## Whole-cell proteome of human HaCaT keratinocytes 4 hours after wild-type herpes simplex virus 1 infection [1-440 of 6603]

Immortalized human HaCaT keratinocytes were infected with wild-type herpes simplex virus 1 and collected 4 hours later. Whole-cell lysates were analysed by tandem-mass-tag mass spectrometry with MS3 acquisition. The experiment was designed to compare wild-type virus with virus lacking pUL56. pUL56 is a small viral membrane protein that recruits NEDD4-family ubiquitin ligases to send host proteins such as the Golgi trafficking adaptor GOPC for proteasomal degradation.

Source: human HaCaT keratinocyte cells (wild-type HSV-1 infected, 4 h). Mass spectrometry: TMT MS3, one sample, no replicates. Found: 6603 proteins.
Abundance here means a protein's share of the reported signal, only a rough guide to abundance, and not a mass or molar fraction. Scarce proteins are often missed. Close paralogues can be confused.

- AHNAK – Neuroblast differentiation-associated protein AHNAK: 1.2%
- MYH9 – Myosin-9: 0.55%
- PLEC – Plectin: 0.54%
- HSPA8 – Heat shock cognate 71 kDa protein: 0.47%
- HSP90AA1 – Heat shock protein HSP 90-alpha: 0.38%
- PKM – Pyruvate kinase PKM: 0.36%
- FLNA – Filamin-A: 0.34%
- FLNB – Filamin-B: 0.34%
- DYNC1H1 – Cytoplasmic dynein 1 heavy chain 1: 0.31%
- GAPDH – Glyceraldehyde-3-phosphate dehydrogenase: 0.28%
- EEF2 – Elongation factor 2: 0.27%
- HSPD1 – 60 kDa heat shock protein, mitochondrial: 0.25%
- HSPA5 – Endoplasmic reticulum chaperone BiP: 0.24%
- MYOF – Myoferlin: 0.23%
- VCL – Vinculin: 0.22%
- TUBA1B – Tubulin alpha-1B chain: 0.21%
- PA2G4 – Proliferation-associated protein 2G4: 0.21%
- MKI67 – Proliferation marker protein Ki-67: 0.21%
- HSP90AB1 – Heat shock protein HSP 90-beta: 0.21%
- H4C1 – Histone H4: 0.2%
- ENO1 – Alpha-enolase: 0.2%
- LMNA – Prelamin-A/C: 0.19%
- STIP1 – Stress-induced-phosphoprotein 1: 0.19%
- HNRNPM – Heterogeneous nuclear ribonucleoprotein M: 0.19%
- PGK1 – Phosphoglycerate kinase 1: 0.19%
- SFN – 14-3-3 protein sigma: 0.18%
- EPRS1 – Bifunctional glutamate/proline--tRNA ligase: 0.18%
- CLTC – Clathrin heavy chain 1: 0.18%
- IQGAP1 – Ras GTPase-activating-like protein IQGAP1: 0.18%
- TPR – Nucleoprotein TPR: 0.17%
- ANXA1 – Annexin A1: 0.17%
- AHNAK2 – Protein AHNAK2: 0.17%
- HSPA1B – Heat shock 70 kDa protein 1B: 0.17%
- CAST – Calpastatin: 0.16%
- CCT8 – T-complex protein 1 subunit theta: 0.16%
- YWHAE – 14-3-3 protein epsilon: 0.16%
- FASN – Fatty acid synthase: 0.16%
- HSP90B1 – Endoplasmin: 0.16%
- H2BC18 – Histone H2B type 2-F: 0.15%
- TAGLN2 – Transgelin-2: 0.15%
- PPIA – Peptidyl-prolyl cis-trans isomerase A: 0.15%
- HNRNPU – Heterogeneous nuclear ribonucleoprotein U: 0.15%
- PDIA3 – Protein disulfide-isomerase A3: 0.15%
- SPTBN1 – Spectrin beta chain, non-erythrocytic 1: 0.15%
- PRDX1 – Peroxiredoxin-1: 0.14%
- KTN1 – Kinectin: 0.14%
- HSPA4 – Heat shock 70 kDa protein 4: 0.14%
- H2AX – Histone H2AX: 0.14%
- SFPQ – Splicing factor, proline- and glutamine-rich: 0.14%
- NUMA1 – Nuclear mitotic apparatus protein 1: 0.14%
- ACTN4 – Alpha-actinin-4: 0.14%
- P4HB – Protein disulfide-isomerase: 0.13%
- SPTAN1 – Spectrin alpha chain, non-erythrocytic 1: 0.13%
- NCL – Nucleolin: 0.13%
- PPL – Periplakin: 0.13%
- RANBP2 – E3 SUMO-protein ligase RanBP2: 0.13%
- EIF3A – Eukaryotic translation initiation factor 3 subunit A: 0.13%
- PLS3 – Plastin-3: 0.13%
- TUBB4B – Tubulin beta-4B chain: 0.13%
- HSPH1 – Heat shock protein 105 kDa: 0.13%
- CCT5 – T-complex protein 1 subunit epsilon: 0.13%
- CCT3 – T-complex protein 1 subunit gamma: 0.13%
- HNRNPUL2 – Heterogeneous nuclear ribonucleoprotein U-like protein 2: 0.12%
- CCT2 – T-complex protein 1 subunit beta: 0.12%
- YWHAZ – 14-3-3 protein zeta/delta: 0.12%
- EZR – Ezrin: 0.12%
- FKBP4 – Peptidyl-prolyl cis-trans isomerase FKBP4: 0.12%
- VCP – Transitional endoplasmic reticulum ATPase: 0.12%
- ILF3 – Interleukin enhancer-binding factor 3: 0.12%
- CCT7 – T-complex protein 1 subunit eta: 0.12%
- EPPK1 – Epiplakin: 0.12%
- HNRNPA2B1 – Heterogeneous nuclear ribonucleoproteins A2/B1: 0.12%
- HSPA9 – Stress-70 protein, mitochondrial: 0.12%
- EEF1G – Elongation factor 1-gamma: 0.12%
- SYNE2 – Nesprin-2: 0.12%
- CCT4 – T-complex protein 1 subunit delta: 0.11%
- XRCC6 – X-ray repair cross-complementing protein 6: 0.11%
- TCOF1 – Treacle protein: 0.11%
- RPL5 – Large ribosomal subunit protein uL18: 0.11%
- LRPPRC – Leucine-rich PPR motif-containing protein, mitochondrial: 0.11%
- MAP4 – Microtubule-associated protein 4: 0.11%
- MTHFD1 – C-1-tetrahydrofolate synthase, cytoplasmic: 0.11%
- RPL3 – Large ribosomal subunit protein uL3: 0.11%
- RRBP1 – Ribosome-binding protein 1: 0.11%
- ACTB – Actin, cytoplasmic 1: 0.1%
- GCN1 – Stalled ribosome sensor GCN1: 0.1%
- HNRNPK – Heterogeneous nuclear ribonucleoprotein K: 0.1%
- PDIA4 – Protein disulfide-isomerase A4: 0.1%
- FUBP1 – Far upstream element-binding protein 1: 0.1%
- AARS1 – Alanine--tRNA ligase, cytoplasmic: 0.1%
- ATP1A1 – Sodium/potassium-transporting ATPase subunit alpha-1: 0.1%
- CANX – Calnexin: 0.1%
- RPS3 – Small ribosomal subunit protein uS3: 0.1%
- CALR – Calreticulin: 0.1%
- PARP1 – Poly [ADP-ribose] polymerase 1: 0.1%
- CTNNA1 – Catenin alpha-1: 0.1%
- TALDO1 – Transaldolase: 0.1%
- PYGL – Glycogen phosphorylase, liver form: 0.1%
- NONO – Non-POU domain-containing octamer-binding protein: 0.1%
- ATP5F1A – ATP synthase F(1) complex subunit alpha, mitochondrial: 0.1%
- AHCY – Adenosylhomocysteinase: 0.1%
- EIF2S2 – Eukaryotic translation initiation factor 2 subunit 2: 0.099%
- EIF4G1 – Eukaryotic translation initiation factor 4 gamma 1: 0.099%
- ALDOA – Fructose-bisphosphate aldolase A: 0.099%
- PSAT1 – Phosphoserine aminotransferase: 0.099%
- SF3B2 – Splicing factor 3B subunit 2: 0.098%
- GPI – Glucose-6-phosphate isomerase: 0.098%
- DIAPH1 – Protein diaphanous homolog 1: 0.098%
- TARS1 – Threonine--tRNA ligase 1, cytoplasmic: 0.097%
- PRPF8 – Pre-mRNA-processing-splicing factor 8: 0.097%
- ACLY – ATP-citrate synthase: 0.097%
- MYH10 – Myosin-10: 0.096%
- PFN1 – Profilin-1: 0.096%
- NASP – Nuclear autoantigenic sperm protein: 0.095%
- TPI1 – Triosephosphate isomerase: 0.095%
- TRIM29 – Tripartite motif-containing protein 29: 0.095%
- ATP5F1B – ATP synthase F(1) complex subunit beta, mitochondrial: 0.095%
- SNRNP200 – U5 small nuclear ribonucleoprotein 200 kDa helicase: 0.094%
- MYH14 – Myosin-14: 0.094%
- MSN – Moesin: 0.094%
- TKT – Transketolase: 0.093%
- PCNA – Proliferating cell nuclear antigen: 0.093%
- TJP2 – Tight junction protein 2: 0.092%
- SUPT16H – FACT complex subunit SPT16: 0.091%
- PSMC3 – 26S proteasome regulatory subunit 6A: 0.091%
- SSB – Lupus La protein: 0.091%
- DHX9 – ATP-dependent RNA helicase A: 0.091%
- NME2 – Nucleoside diphosphate kinase B: 0.091%
- SERPINB2 – Plasminogen activator inhibitor 2: 0.091%
- SERPINB5 – Serpin B5: 0.09%
- HADHA – Trifunctional enzyme subunit alpha, mitochondrial: 0.089%
- IDH1 – Isocitrate dehydrogenase [NADP] cytoplasmic: 0.089%
- NPM1 – Nucleophosmin: 0.089%
- FSCN1 – Fascin: 0.089%
- TXN – Thioredoxin: 0.088%
- EVPL – Envoplakin: 0.087%
- CTNND1 – Catenin delta-1: 0.087%
- TUFM – Elongation factor Tu, mitochondrial: 0.086%
- GSTP1 – Glutathione S-transferase P: 0.086%
- LDHA – L-lactate dehydrogenase A chain: 0.086%
- HNRNPL – Heterogeneous nuclear ribonucleoprotein L: 0.085%
- TLN1 – Talin-1: 0.084%
- RPL10A – Large ribosomal subunit protein uL1: 0.084%
- HDLBP – Vigilin: 0.084%
- LIMA1 – LIM domain and actin-binding protein 1: 0.084%
- OLA1 – Obg-like ATPase 1: 0.083%
- COPB2 – Coatomer subunit beta': 0.083%
- UBA1 – Ubiquitin-like modifier-activating enzyme 1: 0.083%
- DDX21 – Nucleolar RNA helicase 2: 0.082%
- GDI2 – Rab GDP dissociation inhibitor beta: 0.082%
- MACF1 – Microtubule-actin cross-linking factor 1, isoforms 1/2/3/4/5: 0.082%
- EIF5B – Eukaryotic translation initiation factor 5B: 0.081%
- PSMD1 – 26S proteasome non-ATPase regulatory subunit 1: 0.081%
- ALDH1A3 – Retinaldehyde dehydrogenase 3: 0.081%
- TRIM28 – Transcription intermediary factor 1-beta: 0.08%
- NUDC – Nuclear migration protein nudC: 0.08%
- GARS1 – Glycine--tRNA ligase: 0.079%
- RPS10 – Small ribosomal subunit protein eS10: 0.078%
- YARS1 – Tyrosine--tRNA ligase, cytoplasmic: 0.078%
- RPL4 – Large ribosomal subunit protein uL4: 0.078%
- ACTN1 – Alpha-actinin-1: 0.077%
- BCAP31 – B-cell receptor-associated protein 31: 0.077%
- SMC1A – Structural maintenance of chromosomes protein 1A: 0.077%
- PRRC2C – Protein PRRC2C: 0.077%
- CKAP5 – Cytoskeleton-associated protein 5: 0.076%
- EIF3B – Eukaryotic translation initiation factor 3 subunit B: 0.076%
- CAND1 – Cullin-associated NEDD8-dissociated protein 1: 0.076%
- RPS9 – Small ribosomal subunit protein uS4: 0.076%
- GLUD1 – Glutamate dehydrogenase 1, mitochondrial: 0.076%
- PABPC1 – Polyadenylate-binding protein 1: 0.075%
- SMC4 – Structural maintenance of chromosomes protein 4: 0.075%
- RPS27A – Ubiquitin-ribosomal protein eS31 fusion protein: 0.075%
- XRCC5 – X-ray repair cross-complementing protein 5: 0.075%
- SMC2 – Structural maintenance of chromosomes protein 2: 0.075%
- PABPC4 – Polyadenylate-binding protein 4: 0.075%
- ATIC – Bifunctional purine biosynthesis protein ATIC: 0.075%
- SND1 – Staphylococcal nuclease domain-containing protein 1: 0.075%
- TOMM70 – Mitochondrial import receptor subunit TOM70: 0.075%
- TCP1 – T-complex protein 1 subunit alpha: 0.074%
- PSMC5 – 26S proteasome regulatory subunit 8: 0.074%
- PYGB – Glycogen phosphorylase, brain form: 0.074%
- TOP1 – DNA topoisomerase 1: 0.073%
- IPO5 – Importin-5: 0.073%
- YWHAQ – 14-3-3 protein theta: 0.073%
- MATR3 – Matrin-3: 0.073%
- ITGB4 – Integrin beta-4: 0.073%
- ARCN1 – Coatomer subunit delta: 0.072%
- RAD50 – DNA repair protein RAD50: 0.072%
- PDCD11 – Protein RRP5 homolog: 0.072%
- GART – Trifunctional purine biosynthetic protein adenosine-3: 0.072%
- GMPS – GMP synthase [glutamine-hydrolyzing]: 0.072%
- UBR4 – E3 ubiquitin-protein ligase UBR4: 0.071%
- MYL6 – Myosin light polypeptide 6: 0.071%
- KHSRP – Far upstream element-binding protein 2: 0.071%
- EIF4B – Eukaryotic translation initiation factor 4B: 0.07%
- CAPN1 – Calpain-1 catalytic subunit: 0.07%
- HUWE1 – E3 ubiquitin-protein ligase HUWE1: 0.07%
- DDB1 – DNA damage-binding protein 1: 0.07%
- IARS1 – Isoleucine--tRNA ligase, cytoplasmic: 0.07%
- DARS1 – Aspartate--tRNA ligase, cytoplasmic: 0.07%
- SMC3 – Structural maintenance of chromosomes protein 3: 0.07%
- PFKP – ATP-dependent 6-phosphofructokinase, platelet type: 0.07%
- MDH2 – Malate dehydrogenase, mitochondrial: 0.07%
- COPA – Coatomer subunit alpha: 0.07%
- KIF5B – Kinesin-1 heavy chain: 0.07%
- RPN1 – Dolichyl-diphosphooligosaccharide--protein glycosyltransferase subunit 1: 0.069%
- SLK – STE20-like serine/threonine-protein kinase: 0.069%
- HNRNPR – Heterogeneous nuclear ribonucleoprotein R: 0.069%
- ATP2A2 – Sarcoplasmic/endoplasmic reticulum calcium ATPase 2: 0.069%
- CHD4 – Chromodomain-helicase-DNA-binding protein 4: 0.069%
- CFL1 – Cofilin-1: 0.069%
- PPME1 – Protein phosphatase methylesterase 1: 0.069%
- CSE1L – Exportin-2: 0.068%
- PSMC2 – 26S proteasome regulatory subunit 7: 0.068%
- LMNB1 – Lamin-B1: 0.068%
- MYBBP1A – Myb-binding protein 1A: 0.068%
- PSMD2 – 26S proteasome non-ATPase regulatory subunit 2: 0.068%
- TPM3 – Tropomyosin alpha-3 chain: 0.068%
- EIF3D – Eukaryotic translation initiation factor 3 subunit D: 0.068%
- SF3B1 – Splicing factor 3B subunit 1: 0.067%
- CCT6A – T-complex protein 1 subunit zeta: 0.067%
- CACYBP – Calcyclin-binding protein: 0.066%
- RARS1 – Arginine--tRNA ligase, cytoplasmic: 0.066%
- COPB1 – Coatomer subunit beta: 0.066%
- MYO18A – Unconventional myosin-XVIIIa: 0.066%
- NOP56 – Nucleolar protein 56: 0.066%
- RPL30 – Large ribosomal subunit protein eL30: 0.066%
- HADHB – Trifunctional enzyme subunit beta, mitochondrial: 0.066%
- CELF1 – CUGBP Elav-like family member 1: 0.065%
- PCBP3 – Poly(rC)-binding protein 3: 0.065%
- MCM6 – DNA replication licensing factor MCM6: 0.065%
- CSDE1 – Cold shock domain-containing protein E1: 0.065%
- FH – Fumarate hydratase, mitochondrial: 0.065%
- HDGF – Hepatoma-derived growth factor: 0.065%
- RUVBL2 – RuvB-like 2: 0.064%
- SERPINH1 – Serpin H1: 0.064%
- NAA15 – N-alpha-acetyltransferase 15, NatA auxiliary subunit: 0.064%
- EIF2S1 – Eukaryotic translation initiation factor 2 subunit 1: 0.064%
- CNN2 – Calponin-2: 0.064%
- NOLC1 – Nucleolar and coiled-body phosphoprotein 1: 0.064%
- PPIB – Peptidyl-prolyl cis-trans isomerase B: 0.063%
- MTREX – Exosome RNA helicase MTR4: 0.063%
- HYOU1 – Hypoxia up-regulated protein 1: 0.063%
- RNF20 – E3 ubiquitin-protein ligase BRE1A: 0.063%
- RPL32 – Large ribosomal subunit protein eL32: 0.063%
- MYO1B – Unconventional myosin-Ib: 0.063%
- PHGDH – D-3-phosphoglycerate dehydrogenase: 0.063%
- PRKDC – DNA-dependent protein kinase catalytic subunit: 0.062%
- TFRC – Transferrin receptor protein 1: 0.062%
- SLC3A2 – Amino acid transporter heavy chain SLC3A2: 0.062%
- PGAM1 – Phosphoglycerate mutase 1: 0.062%
- TACSTD2 – Tumor-associated calcium signal transducer 2: 0.062%
- EHD4 – EH domain-containing protein 4: 0.062%
- DDX5 – Probable ATP-dependent RNA helicase DDX5: 0.062%
- DDX46 – Probable ATP-dependent RNA helicase DDX46: 0.061%
- PPA1 – Inorganic pyrophosphatase: 0.061%
- CLIP1 – CAP-Gly domain-containing linker protein 1: 0.061%
- LASP1 – LIM and SH3 domain protein 1: 0.061%
- ADAR – Double-stranded RNA-specific adenosine deaminase: 0.061%
- CAPNS1 – Calpain small subunit 1: 0.061%
- PKP3 – Plakophilin-3: 0.061%
- NAP1L1 – Nucleosome assembly protein 1-like 1: 0.061%
- AHSA1 – Activator of 90 kDa heat shock protein ATPase homolog 1: 0.061%
- MCM2 – DNA replication licensing factor MCM2: 0.06%
- SRRT – Serrate RNA effector molecule homolog: 0.06%
- CAD – Multifunctional protein CAD: 0.06%
- TOP2A – DNA topoisomerase 2-alpha: 0.06%
- DDX1 – ATP-dependent RNA helicase DDX1: 0.06%
- USP9X – Ubiquitin carboxyl-terminal hydrolase 9X: 0.06%
- EIF2A – Eukaryotic translation initiation factor 2A: 0.06%
- SF3B3 – Splicing factor 3B subunit 3: 0.06%
- DDX17 – Probable ATP-dependent RNA helicase DDX17: 0.06%
- COPG1 – Coatomer subunit gamma-1: 0.06%
- HNRNPC – Heterogeneous nuclear ribonucleoproteins C1/C2: 0.06%
- TNKS1BP1 – 182 kDa tankyrase-1-binding protein: 0.06%
- KARS1 – Lysine--tRNA ligase: 0.06%
- PNN – Pinin: 0.06%
- PSMA6 – Proteasome subunit alpha type-6: 0.06%
- CD44 – CD44 antigen: 0.06%
- HMGB1 – High mobility group protein B1: 0.06%
- DDX3X – ATP-dependent RNA helicase DDX3X: 0.059%
- CAP1 – Adenylyl cyclase-associated protein 1: 0.059%
- EIF4G2 – Eukaryotic translation initiation factor 4 gamma 2: 0.059%
- DHX15 – ATP-dependent RNA helicase DHX15: 0.059%
- EGFR – Epidermal growth factor receptor: 0.059%
- ANXA8L1 – Annexin A8-like protein 1: 0.058%
- PARK7 – Parkinson disease protein 7: 0.058%
- SVIL – Supervillin: 0.058%
- EIF5 – Eukaryotic translation initiation factor 5: 0.058%
- LMNB2 – Lamin-B2: 0.058%
- EIF5A – Eukaryotic translation initiation factor 5A-1: 0.058%
- SRP54 – Signal recognition particle subunit SRP54: 0.058%
- ANXA5 – Annexin A5: 0.058%
- ATP5F1C – ATP synthase F(1) complex subunit gamma, mitochondrial: 0.057%
- HNRNPA1 – Heterogeneous nuclear ribonucleoprotein A1: 0.057%
- FLII – Protein flightless-1 homolog: 0.057%
- EIF4A1 – Eukaryotic initiation factor 4A-I: 0.057%
- MDH1 – Malate dehydrogenase, cytoplasmic: 0.056%
- PUF60 – Poly(U)-binding-splicing factor PUF60: 0.056%
- CRYBG1 – Beta/gamma crystallin domain-containing protein 1: 0.056%
- PRPF6 – Pre-mRNA-processing factor 6: 0.056%
- EPB41L1 – Band 4.1-like protein 1: 0.056%
- NPEPPS – Puromycin-sensitive aminopeptidase: 0.056%
- ANLN – Anillin: 0.056%
- SEPTIN9 – Septin-9: 0.055%
- PSMA5 – Proteasome subunit alpha type-5: 0.055%
- AP2B1 – AP-2 complex subunit beta: 0.055%
- DDX18 – ATP-dependent RNA helicase DDX18: 0.055%
- AIFM1 – Apoptosis-inducing factor 1, mitochondrial: 0.055%
- RPS3A – Small ribosomal subunit protein eS1: 0.055%
- PDLIM1 – PDZ and LIM domain protein 1: 0.055%
- LARS1 – Leucine--tRNA ligase, cytoplasmic: 0.055%
- LAMA3 – Laminin subunit alpha-3: 0.055%
- GTF2I – General transcription factor II-I: 0.055%
- HNRNPA3 – Heterogeneous nuclear ribonucleoprotein A3: 0.054%
- RECQL – ATP-dependent DNA helicase Q1: 0.054%
- METAP2 – Methionine aminopeptidase 2: 0.054%
- CCAR2 – Cell cycle and apoptosis regulator protein 2: 0.054%
- IMPDH2 – Inosine-5'-monophosphate dehydrogenase 2: 0.054%
- IMMT – MICOS complex subunit MIC60: 0.053%
- PRDX6 – Peroxiredoxin-6: 0.053%
- ACIN1 – Apoptotic chromatin condensation inducer in the nucleus: 0.053%
- S100A10 – Protein S100-A10: 0.053%
- ST13 – Hsc70-interacting protein: 0.053%
- PSME1 – Proteasome activator complex subunit 1: 0.053%
- ITGA6 – Integrin alpha-6: 0.053%
- SERBP1 – SERPINE1 mRNA-binding protein 1: 0.053%
- AIMP1 – Aminoacyl tRNA synthase complex-interacting multifunctional protein 1: 0.053%
- MCM5 – DNA replication licensing factor MCM5: 0.053%
- EIF3C – Eukaryotic translation initiation factor 3 subunit C: 0.053%
- RPL24 – Large ribosomal subunit protein eL24: 0.052%
- TRAP1 – Heat shock protein 75 kDa, mitochondrial: 0.052%
- EEF1D – Elongation factor 1-delta: 0.052%
- NUP93 – Nuclear pore complex protein Nup93: 0.052%
- GOLGB1 – Golgin subfamily B member 1: 0.052%
- SF3A1 – Splicing factor 3A subunit 1: 0.052%
- RPL7A – Large ribosomal subunit protein eL8: 0.052%
- GSPT1 – Eukaryotic peptide chain release factor GTP-binding subunit ERF3A: 0.052%
- RPL34 – Large ribosomal subunit protein eL34: 0.052%
- RPL14 – Large ribosomal subunit protein eL14: 0.052%
- TPT1 – Translationally-controlled tumor protein: 0.051%
- EIF4A2 – Eukaryotic initiation factor 4A-II: 0.051%
- BTF3 – Transcription factor BTF3: 0.051%
- CFL2 – Cofilin-2: 0.051%
- NIBAN2 – Protein Niban 2: 0.051%
- RANGAP1 – Ran GTPase-activating protein 1: 0.051%
- TOP2B – DNA topoisomerase 2-beta: 0.051%
- RACK1 – Small ribosomal subunit protein RACK1: 0.051%
- PSMD12 – 26S proteasome non-ATPase regulatory subunit 12: 0.051%
- RPS2 – Small ribosomal subunit protein uS5: 0.051%
- DLD – Dihydrolipoyl dehydrogenase, mitochondrial: 0.051%
- RIF1 – Telomere-associated protein RIF1: 0.05%
- PSMA1 – Proteasome subunit alpha type-1: 0.05%
- OTUB1 – Ubiquitin thioesterase OTUB1: 0.05%
- SLTM – SAFB-like transcription modulator: 0.05%
- GOT2 – Aspartate aminotransferase, mitochondrial: 0.05%
- ANXA11 – Annexin A11: 0.05%
- DIDO1 – Death-inducer obliterator 1: 0.05%
- TACC2 – Transforming acidic coiled-coil-containing protein 2: 0.049%
- SYNCRIP – Heterogeneous nuclear ribonucleoprotein Q: 0.049%
- AKAP9 – A-kinase anchor protein 9: 0.049%
- RUVBL1 – RuvB-like 1: 0.049%
- ITGB1 – Integrin beta-1: 0.049%
- BAIAP2 – BAR/IMD domain-containing adapter protein 2: 0.049%
- U2SURP – U2 snRNP-associated SURP motif-containing protein: 0.049%
- CHORDC1 – Cysteine and histidine-rich domain-containing protein 1: 0.049%
- ECHS1 – Enoyl-CoA hydratase, mitochondrial: 0.049%
- EEA1 – Early endosome antigen 1: 0.049%
- GLOD4 – Glyoxalase domain-containing protein 4: 0.049%
- MCM4 – DNA replication licensing factor MCM4: 0.048%
- CNDP2 – Cytosolic non-specific dipeptidase: 0.048%
- PREP – Prolyl endopeptidase: 0.048%
- CNN3 – Calponin-3: 0.048%
- IFIT3 – Interferon-induced protein with tetratricopeptide repeats 3: 0.048%
- HSPA2 – Heat shock-related 70 kDa protein 2: 0.048%
- RPL21 – Large ribosomal subunit protein eL21: 0.048%
- RPLP0 – Large ribosomal subunit protein uL10: 0.048%
- PPP2R1A – Serine/threonine-protein phosphatase 2A 65 kDa regulatory subunit A alpha isoform: 0.048%
- PRDX5 – Peroxiredoxin-5, mitochondrial: 0.048%
- ALYREF – THO complex subunit 4: 0.048%
- EDC4 – Enhancer of mRNA-decapping protein 4: 0.048%
- RPL13 – Large ribosomal subunit protein eL13: 0.048%
- TXNL1 – Thioredoxin-like protein 1: 0.048%
- PSMC1 – 26S proteasome regulatory subunit 4: 0.048%
- AHCTF1 – Protein ELYS: 0.047%
- GSTK1 – Glutathione S-transferase kappa 1: 0.047%
- PDCD6IP – Programmed cell death 6-interacting protein: 0.047%
- EIF3M – Eukaryotic translation initiation factor 3 subunit M: 0.047%
- GLRX3 – Glutaredoxin-3: 0.047%
- RPS19 – Small ribosomal subunit protein eS19: 0.047%
- CENPF – Centromere protein F: 0.047%
- DDX27 – Probable ATP-dependent RNA helicase DDX27: 0.047%
- YWHAB – 14-3-3 protein beta/alpha: 0.047%
- AK2 – Adenylate kinase 2, mitochondrial: 0.047%
- TMOD3 – Tropomodulin-3: 0.047%
- H3-4 – Histone H3.1t: 0.047%
- DNMT1 – DNA (cytosine-5)-methyltransferase 1: 0.047%
- DSG2 – Desmoglein-2: 0.047%
- EFTUD2 – 116 kDa U5 small nuclear ribonucleoprotein component: 0.047%
- PDS5B – Sister chromatid cohesion protein PDS5 homolog B: 0.046%
- PRKCSH – Glucosidase 2 subunit beta: 0.046%
- SERPINB6 – Serpin B6: 0.046%
- RPL17 – Large ribosomal subunit protein uL22: 0.046%
- LDHB – L-lactate dehydrogenase B chain: 0.046%
- RRM1 – Ribonucleoside-diphosphate reductase large subunit: 0.046%
- SON – Protein SON: 0.046%
- DNAJA2 – DnaJ homolog subfamily A member 2: 0.046%
- RPL31 – Large ribosomal subunit protein eL31: 0.046%
- HK1 – Hexokinase-1: 0.046%
- UACA – Uveal autoantigen with coiled-coil domains and ankyrin repeats: 0.046%
- THRAP3 – Thyroid hormone receptor-associated protein 3: 0.046%
- SMARCA1 – SWI/SNF-related matrix-associated actin-dependent regulator of chromatin subfamily A member 1: 0.046%
- GDI1 – Rab GDP dissociation inhibitor alpha: 0.045%
- MYCBP2 – E3 ubiquitin-protein ligase MYCBP2: 0.045%
- RPS24 – Small ribosomal subunit protein eS24: 0.045%
- CDC37 – Hsp90 co-chaperone Cdc37: 0.045%
- MYO6 – Unconventional myosin-VI: 0.045%
- BZW1 – eIF5-mimic protein 2: 0.045%
- GOLGA4 – Golgin subfamily A member 4: 0.045%
- XPO1 – Exportin-1: 0.045%
- ABCE1 – ATP-binding cassette sub-family E member 1: 0.045%
- CA2 – Carbonic anhydrase 2: 0.045%
- NSUN2 – RNA cytosine C(5)-methyltransferase NSUN2: 0.045%
- NOP2 – 28S rRNA (cytosine(4447)-C(5))-methyltransferase: 0.045%
- APEX1 – DNA repair nuclease/redox regulator APEX1: 0.045%
- ASS1 – Argininosuccinate synthase: 0.045%
- MYO1C – Unconventional myosin-Ic: 0.045%
- MCM3 – DNA replication licensing factor MCM3: 0.045%
- RPL7 – Large ribosomal subunit protein uL30: 0.045%
- TRMT10C – tRNA methyltransferase 10 homolog C: 0.045%
- NAT10 – RNA cytidine acetyltransferase: 0.044%
- ADIRF – Adipogenesis regulatory factor: 0.044%
- UPF1 – Regulator of nonsense transcripts 1: 0.044%
- LAD1 – Ladinin-1: 0.044%
- GEMIN5 – Gem-associated protein 5: 0.044%
- LRRFIP1 – Leucine-rich repeat flightless-interacting protein 1: 0.044%
- STAU1 – Double-stranded RNA-binding protein Staufen homolog 1: 0.044%
- SPAG9 – C-Jun-amino-terminal kinase-interacting protein 4: 0.044%
- RBMX – RNA-binding motif protein, X chromosome: 0.044%
- AKAP13 – A-kinase anchor protein 13: 0.044%

The top of the list is dominated by the abundant host proteome. It includes AHNAK, myosin-9, plectin, HSC70, HSP90, filamins and glycolytic enzymes, with fatty acid synthase and the chaperonin subunit CCT8 also prominent.